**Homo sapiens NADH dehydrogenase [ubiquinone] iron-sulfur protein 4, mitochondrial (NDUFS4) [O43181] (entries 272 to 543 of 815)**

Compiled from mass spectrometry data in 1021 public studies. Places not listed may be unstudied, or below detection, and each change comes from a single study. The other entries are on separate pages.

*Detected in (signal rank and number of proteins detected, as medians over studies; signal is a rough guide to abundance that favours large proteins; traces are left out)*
• meningioma | #1400 of 2100 (1 study)
• coronary artery endothelial cells | #2000 of 4800 (2 studies, 1900 to 2200)
• synovial membrane | #2500 of 7000 (1 study)
• neural stem cells | #2700 of 8400 (2 studies, 2700 to 2800)
• circulating osteoprogenitor cells | #1600 of 2900 (1 study)
• glioblastoma cells | #2500 of 6800 (4 studies, 1400 to 4000)
• MUTZ-3 cells | #1900 of 4200 (1 study)
• ERα-CALUX cells | #2100 of 4700 (1 study)
• NCI-H2030 cells | #2200 of 5600 (2 studies, 2000 to 2500)
• neutrophils | #1900 of 3900 (2 studies, 1800 to 2000)
• LNCaP AI cells | #2500 of 6700 (1 study)
• RERF-LC-KJ cells | #1700 of 3300 (1 study)
• SIG-M5 cells | #2300 of 5800 (1 study)
• THP-1 macrophages | #2200 of 5200 (6 studies, 930 to 3300)
• EBC-1 cells | #2500 of 7100 (1 study)
• monocyte-derived macrophages | #2300 of 5700 (6 studies, 940 to 3000)
• skin organoid epidermis | #2500 of 7100 (1 study)
• HEK293T cells (Homo sapiens with Severe acute respiratory syndrome coronavirus 2) | #2200 of 5200 (1 study)
• DAOY cells | #2300 of 5900 (2 studies, 1600 to 3100)
• RCC4 cells | #2400 of 6300 (1 study)
• valve interstitial cells | #2600 of 7600 (1 study)
• pancreatic islets | #2100 of 4700 (3 studies, 1100 to 2600)
• germinal vesicle oocytes | #2400 of 6000 (1 study)
• SK-HEP-1 cells | #1800 of 3600 (1 study)
• Huh7 cells (Homo sapiens with Severe acute respiratory syndrome coronavirus 2) | #2300 of 5900 (2 studies, 2000 to 2700)
• NCI-H1975 cells | #2700 of 7900 (1 study)
• HFF-1 cells (Homo sapiens with Human betaherpesvirus 5) | #2200 of 5100 (1 study)
• KM12 cells | #2300 of 5500 (2 studies, 2100 to 2500)
• HL-60 cells | #2300 of 5700 (3 studies, 1900 to 3500)
• colon submucosa/wall | #1700 of 3000 (1 study)
• proximal tubular epithelial cells | #2400 of 6400 (1 study)
• Jurkat cells | #2400 of 6300 (10 studies, middle half 1400 to 2900)
• K562 cells | #2500 of 6900 (17 studies, middle half 1800 to 3000)
• SH-SY5Y cells | #2700 of 7500 (12 studies, middle half 1600 to 2800)
• keratinocytes | #1900 of 4000 (3 studies, 1900 to 2300)
• breast tumor | #2100 of 4700 (4 studies, 1100 to 3200)
• iPS cells | #2600 of 7100 (2 studies, 2500 to 2700)
• MEG-01 cells | #2600 of 7300 (2 studies, 2400 to 2900)
• urinary bladder | #2100 of 4600 (1 study)
• fibroblasts (Homo sapiens with Human betaherpesvirus 5) | #2600 of 6900 (1 study)
• CD8+ T cells | #1500 of 2400 (2 studies, 1200 to 1800)
• DKFZ-BT66 cells | #2300 of 5700 (1 study)
• SU.86.86 cells | #2800 of 7900 (1 study)
• esophagus | #2400 of 5800 (3 studies, 1900 to 2400)
• Ishikawa cells | #2300 of 5400 (2 studies, 1800 to 2700)
• SW480 cells | #2600 of 6900 (7 studies, 1500 to 4100)
• A-498 cells | #2700 of 7400 (1 study)
• PC-3 cells | #2500 of 6600 (8 studies, middle half 2000 to 3100)
• THP-1 cells (Homo sapiens with Mycobacterium marinum) | #1700 of 3100 (1 study)
• skin tumor | #2500 of 6500 (1 study)
• osteosarcoma cells | #2600 of 7100 (1 study)
• NBL-S cells | #2000 of 3900 (1 study)
• GAMG cells | #2600 of 7000 (2 studies, 2200 to 3000)
• HaCaT cells | #2700 of 7500 (4 studies, 1800 to 3400)
• HEK293T cells | #2400 of 5800 (30 studies, middle half 1600 to 2900)
• OCI-AML2 cells | #2300 of 5200 (2 studies, 1600 to 3000)
• induced neurons | #2600 of 7000 (4 studies, 2100 to 4200)
• bladder cancer cell lines | #2200 of 4900 (1 study)
• bone marrow mesenchymal stem cells | #2600 of 7100 (1 study)
• cardiac endothelial cells | #2900 of 8400 (1 study)
• induced pluripotent stem cells | #2700 of 7300 (15 studies, middle half 2000 to 3200)
• OKF6/TERT1 cells | #2000 of 4100 (1 study)
• NB4 cells | #2200 of 4900 (2 studies, 1600 to 2800)
• U2OS cells | #2600 of 6700 (12 studies, middle half 2000 to 4200)
• Calu-3 cells (Homo sapiens with Severe acute respiratory syndrome coronavirus 2) | #2700 of 7400 (3 studies, 1500 to 3100)
• iPSC-derived microglia | #2600 of 6700 (2 studies, 1400 to 3800)
• monocyte-derived mature dendritic cells (Homo sapiens with Human alphaherpesvirus 2) | #2000 of 3900 (1 study)
• SW1990 cells | #2700 of 7000 (1 study)
• pancreatic tumor epithelium | #1800 of 3200 (1 study)
• diffuse intrinsic pontine glioma cells | #1600 of 2600 (1 study)
• HK-2 cells (Homo sapiens with Severe acute respiratory syndrome coronavirus 2) | #2100 of 4300 (1 study)
• Huh7 cells (Homo sapiens with MERS coronavirus) | #2700 of 6900 (1 study)
• medulloblastoma | #2800 of 7700 (2 studies, 2300 to 3300)
• white matter | #1900 of 3600 (3 studies, 1600 to 2200)
• LUHMES cells | #2200 of 4700 (2 studies, 2000 to 2400)
• gingival fibroblasts (Homo sapiens with Human alphaherpesvirus 1) | #2300 of 5200 (1 study)
• peripheral blood AML blasts | #2400 of 5500 (1 study)
• patient-derived glioblastoma cells | #2100 of 4100 (1 study)
• LGG275 astrocytoma cells | #2300 of 5300 (1 study)
• oral squamous cell carcinoma | #2200 of 4600 (1 study)
• 3D bone model | #1900 of 3300 (1 study)
• OV81.2 cells | #2700 of 7200 (1 study)
• H441 cells | #2800 of 7600 (3 studies, 1700 to 3300)
• blood platelets | #2100 of 4100 (1 study)
• Capan-2 cells | #2300 of 4900 (1 study)
• luminal progenitor cells | #2500 of 5800 (1 study)
• lentoid bodies | #3000 of 8700 (1 study)
• organotypic epidermis | #2700 of 6700 (1 study)
• CD34+ bone marrow cells | #2100 of 4100 (1 study)
• bone marrow mesenchymal stromal cells | #2300 of 4800 (2 studies, 1700 to 2800)
• trigeminal ganglion | #1600 of 2300 (1 study)
• SK-N-BE(2) cells (Homo sapiens with Human alphaherpesvirus 3) | #2400 of 5600 (1 study)
• tumor | #2600 of 6200 (1 study)
• HFE145 cells | #1600 of 2400 (1 study)
• myotubes | #2300 of 4800 (1 study)
• LM3 cells | #2400 of 5300 (1 study)
• pericytes (Homo sapiens with Severe acute respiratory syndrome coronavirus 2) | #2600 of 6500 (1 study)
• coronary artery smooth muscle cells | #2000 of 3600 (2 studies, 1800 to 2100)
• astrocytes (Homo sapiens with Human immunodeficiency virus 1 with Severe acute respiratory syndrome coronavirus 2) | #2400 of 5600 (1 study)
• osteoblasts | #2800 of 7100 (1 study)
• exocrine pancreas parenchyma | #1600 of 2500 (1 study)
• SK-MEL-2 cells | #2700 of 6600 (1 study)
• GSC456 glioblastoma stem cells | #2700 of 7000 (1 study)
• stem cell-derived cerebral organoids | #2500 of 5600 (1 study)
• liver sinusoidal endothelial cells | #2700 of 6800 (1 study)
• peripheral blood leukemia cells | #2500 of 5600 (3 studies)
• OCI-AML5 cells | #2500 of 5900 (1 study)
• SK-MEL-147 cells | #2900 of 8000 (1 study)
• jejunal enteroids | #2700 of 6700 (1 study)
• OMM2.3 cells | #1900 of 3300 (1 study)
• THP-1 cells | #2500 of 5900 (12 studies, middle half 2200 to 2700)
• HEL92.1.7 cells | #2500 of 5800 (1 study)
• T-ALL cells | #2300 of 4800 (2 studies, 1400 to 3200)
• RKO cells | #2800 of 7000 (5 studies, 2100 to 3600)
• monocytes | #1800 of 3000 (3 studies, 1400 to 2600)
• HT-1080 cells | #2700 of 6600 (4 studies, 2100 to 4200)
• OCI-Ly1 cells | #3000 of 7900 (1 study)
• NALM-6 cells | #3000 of 8100 (1 study)
• blood outgrowth endothelial cells | #3000 of 8300 (1 study)
• aortic endothelial cells | #3100 of 8600 (1 study)
• rectal cancer | #2100 of 4000 (1 study)
• HT-29 cells | #2900 of 7500 (5 studies, 2200 to 4200)
• MDA-MB-231 cells | #2400 of 5300 (22 studies, middle half 2200 to 2800)
• NCI-H929 cells | #3100 of 8500 (1 study)
• 22Rv1 cells | #2500 of 5600 (6 studies, 1000 to 3300)
• monocyte-derived mature dendritic cells (Homo sapiens with Human alphaherpesvirus 1) | #2100 of 3900 (1 study)
• hepatic stellate cells | #2700 of 6400 (1 study)
• A549 cells (Homo sapiens with Influenza A virus) | #2800 of 7100 (4 studies, 1600 to 3800)
• spleen | #1900 of 3200 (1 study)
• pluripotent stem cells | #2500 of 5600 (1 study)
• bone marrow plasma cells | #2400 of 4900 (2 studies, 2200 to 2600)
• intestinal epithelial cell monolayers | #2500 of 5500 (1 study)
• HBEC3-KT cells | #2300 of 4600 (1 study)
• DKFZ-BT40 cells | #2600 of 5600 (1 study)
• T47D cells | #2300 of 4800 (5 studies, 760 to 4400)
• meninges | #1700 of 2400 (1 study)
• U251 cells | #2500 of 5400 (3 studies, 2100 to 4200)
• meibomian gland carcinoma cells | #2100 of 3800 (1 study)
• mature monocyte-derived dendritic cells (Homo sapiens with human herpesvirus 2) | #2100 of 3800 (1 study)
• HPAF-II cells | #2400 of 4900 (1 study)
• EA.hy926 cells | #3000 of 7900 (2 studies, 2800 to 3200)
• stratum corneum | #2000 of 3500 (1 study)
• pluripotent stem cell-derived neurons | #2200 of 4100 (1 study)
• placental villi | #1900 of 3200 (1 study)
• A549-hACE2 cells | #2800 of 6700 (1 study)
• thymus | #1900 of 3100 (1 study)
• paraganglioma | #2000 of 3500 (1 study)
• induced hepatocytes | #2600 of 5900 (1 study)
• CD8+ CAR-T cells | #2800 of 6400 (1 study)
• trophoblast stem cells | #2500 of 5200 (2 studies, 2400 to 2500)
• AsPC-1 cells | #2800 of 6700 (1 study)
• MKN45 cells | #1700 of 2400 (1 study)
• CD34+ hematopoietic stem/progenitor cells | #2900 of 7000 (1 study)
• MCF7 and T47D cells | #3000 of 7400 (1 study)
• OVSAHO cells | #2500 of 5000 (1 study)
• differentiated neurons | #2000 of 3200 (1 study)
• CD8+ T cell clones | #1900 of 2800 (1 study)
• KG-1 cells | #2700 of 6000 (1 study)
• HCT-15 cells | #2700 of 5900 (2 studies, 1900 to 3500)
• A549-hACE2 cells (Homo sapiens with Severe acute respiratory syndrome coronavirus 2) | #2900 of 6700 (1 study)
• HEL cells | #2600 of 5500 (1 study)
• cultured cancer cells | #3200 of 8300 (1 study)
• cancer-associated fibroblasts | #2900 of 6700 (2 studies, 1700 to 4000)
• pericytes (Homo sapiens with Human immunodeficiency virus 1 with Severe acute respiratory syndrome coronavirus 2) | #2900 of 6500 (1 study)
• SK-MEL-28 cells | #3000 of 7000 (2 studies, 1700 to 4200)
• 1BR3-hTERT cells | #3000 of 7400 (1 study)
• NCI-H292 cells | #2700 of 6000 (1 study)
• Ewing sarcoma cells | #3000 of 7300 (1 study)
• BT-549 cells | #2700 of 5900 (4 studies, 1900 to 3800)
• PLB-985 cells | #2700 of 5900 (1 study)
• THP-1 cells (Homo sapiens with Semliki Forest virus) | #2500 of 4900 (1 study)
• mature monocyte-derived dendritic cells (Homo sapiens with human herpesvirus 1) | #2200 of 3800 (1 study)
• medulla oblongata | #1900 of 2900 (1 study)
• A1847 cells | #2400 of 4400 (1 study)
• Panc-1 cells | #2900 of 6600 (5 studies, 2300 to 3600)
• HMC3 cells | #3200 of 8100 (2 studies, 2600 to 3900)
• JeKo-1 cells | #2700 of 5500 (1 study)
• placental villi (Homo sapiens with Zika virus) | #2100 of 3200 (1 study)
• SNU-C5 cells (Homo sapiens with Escherichia coli) | #3500 of 9100 (1 study)
• RPTEC/TERT1 cells | #2300 of 4000 (1 study)
• MM.1S cells | #2800 of 5900 (7 studies, 1500 to 3700)
• astrocytes (Homo sapiens with Severe acute respiratory syndrome coronavirus 2) | #2700 of 5600 (1 study)
• H4 cells | #2600 of 5100 (1 study)
• iPSC-derived neuronal cells | #3200 of 7600 (1 study)
• HaCaT cells (Homo sapiens with Human alphaherpesvirus 1) | #3000 of 6600 (1 study)
• ARPE-19 cells | #3000 of 6600 (2 studies, 2500 to 3400)
• mature monocyte-derived dendritic cells | #2300 of 3800 (1 study)
• KG-1a cells | #2800 of 6000 (1 study)
• RC-K8 cells | #3200 of 7800 (1 study)
• bronchial epithelial cells | #2500 of 4600 (2 studies, 1600 to 3400)
• CD4+CCR6+ T cells | #2600 of 5000 (1 study)
• SKOV3-IP1 cells | #2900 of 6300 (1 study)
• EGI-1 cells | #2800 of 5800 (1 study)
• monocyte-derived mature dendritic cells | #2300 of 3900 (1 study)
• iPSC-derived cortical neurons | #2700 of 5500 (2 studies, 2400 to 3100)
• QH cells | #2200 of 3500 (1 study)
• IMR-32 cells | #2100 of 3200 (1 study)
• LS174T cells | #2900 of 6000 (1 study)
• WaGa cells (Homo sapiens with Merkel cell polyomavirus) | #2400 of 4200 (1 study)
• ovarian carcinoma | #2500 of 4400 (1 study)
• medulloblastoma tumor | #3400 of 8300 (1 study)
• AC16 cells | #3000 of 6500 (2 studies, 2800 to 3200)
• aortic valve | #2300 of 3800 (1 study)
• colon cancer cells | #2900 of 6100 (1 study)
• bone marrow mesenchymal progenitor cells | #2200 of 3500 (1 study)
• SNU-C5 cells | #3300 of 8000 (1 study)
• bronchoalveolar lavage fluid | #2600 of 4600 (1 study)
• mesenchymal stem cells | #2600 of 4800 (4 studies, 1300 to 3500)
• liver spheroids | #2900 of 5900 (1 study)
• HFFF-TERT fibroblasts (Homo sapiens with human cytomegalovirus) | #3200 of 7300 (1 study)
• Expi293F cells | #2200 of 3400 (1 study)
• SK-OV-3 cells | #2600 of 4800 (3 studies, 2000 to 3100)
• DLD-1 cells | #3600 of 8900 (3 studies, 1200 to 4100)
• AGS cells | #2800 of 5300 (3 studies, 2700 to 2800)
• umbilical vein endothelial cells | #2800 of 5600 (4 studies, 1200 to 4400)
• brainstem | #2400 of 4000 (1 study)
• MIA PaCa-2 cells | #3100 of 6500 (6 studies, 1800 to 4700)
• SD-1 cells | #2900 of 5700 (1 study)
• adrenal gland | #3200 of 6900 (2 studies, 2300 to 4100)
• Caco-2 cells | #3000 of 6000 (4 studies, 2100 to 3900)
• astrocytes | #2900 of 5600 (1 study)
• AC16 cells (Homo sapiens with Severe acute respiratory syndrome coronavirus 2) | #2500 of 4400 (1 study)
• acute myeloid leukemia cells | #2500 of 4300 (1 study)
• A549 cells (Homo sapiens with Simian adenovirus Y25 with Severe acute respiratory syndrome coronavirus 2) | #3100 of 6400 (1 study)
• Caco-2 cells (Homo sapiens with Severe acute respiratory syndrome coronavirus 2) | #2800 of 5200 (3 studies, 2700 to 3100)
• dermal microvascular endothelial cells | #3200 of 6700 (2 studies, 2400 to 4000)
• Flp-In 293 cells | #3400 of 7700 (1 study)
• EOL-1 cells | #3000 of 5900 (1 study)
• patient-derived tumoroids | #3200 of 6600 (1 study)
• MD55A3 cells | #3400 of 7700 (1 study)
• COR-L24 cells | #3600 of 8500 (1 study)
• dental pulp stem cells | #2600 of 4400 (1 study)
• PEO1 cells | #3100 of 6300 (1 study)
• cortical organoids | #2700 of 4900 (3 studies, 1900 to 2900)
• T24 cells | #3500 of 7700 (2 studies, 2900 to 4000)
• SK-N-SH cells (Homo sapiens with Severe acute respiratory syndrome coronavirus 2) | #2700 of 4600 (1 study)
• MelJuSo cells | #2800 of 5000 (2 studies, 1800 to 3800)
• neuroepithelial stem cells | #2200 of 3200 (1 study)
• MRC-5 cells | #3100 of 5900 (1 study)
• cultured breast cell line | #3300 of 6900 (1 study)
• bronchial epithelial cells (Homo sapiens with Severe acute respiratory syndrome-related coronavirus) | #2900 of 5400 (1 study)
• HSC-6 cells | #2300 of 3200 (1 study)
• induced regulatory T cells | #2400 of 3500 (1 study)
• pancreatic cancer cell lines | #2400 of 3500 (1 study)
• SUM159PT cells | #3000 of 5500 (3 studies, 2800 to 3500)
• pericytes | #3200 of 6500 (1 study)
• SET-2 cells | #3100 of 5900 (1 study)
• Tig120 fibroblasts | #2400 of 3500 (1 study)
• HepAD38 cells | #2700 of 4400 (1 study)
• PSN1 cells | #3800 of 8900 (1 study)
• OVCAR-8 cells | #3100 of 6000 (1 study)
• MDA-MB-415 cells | #2600 of 4000 (1 study)
• 451Lu cells | #2600 of 4000 (1 study)
• HFFF-TERT fibroblasts (Homo sapiens with Human betaherpesvirus 5) | #3400 of 7000 (2 studies, 3000 to 3800)
• mesangial cells | #3400 of 6800 (1 study)
• brain microvascular endothelial cells | #2900 of 4900 (5 studies, 2500 to 3300)
• MDA-MB-468 cells | #3900 of 8800 (2 studies, 3800 to 3900)
• OE33 cells | #3000 of 5500 (1 study)
• KM12C cells | #3400 of 6800 (1 study)
• MRC-5 cells (Homo sapiens with Simian adenovirus Y25 with Severe acute respiratory syndrome coronavirus 2) | #3200 of 5900 (1 study)
• IGROV1 cells | #3000 of 5200 (1 study)
• HAP1 cells | #3500 of 7000 (10 studies, middle half 2400 to 4200)
• Kasumi-1 cells | #3000 of 5200 (2 studies, 2700 to 3300)
• midbrain organoids | #3300 of 6300 (1 study)
• CaOV3 cells | #3000 of 5000 (1 study)
• UT-7 cells | #3200 of 5900 (1 study)
• PNT1A cells | #3100 of 5300 (1 study)
• K029A cells | #3300 of 6300 (1 study)
• melanoma | #3300 of 6100 (2 studies, 3200 to 3400)
• T2 cells | #2900 of 4700 (1 study)
• TEX cells | #3500 of 6800 (1 study)
• A549 cells (Homo sapiens with Influenza B virus) | #3100 of 5300 (1 study)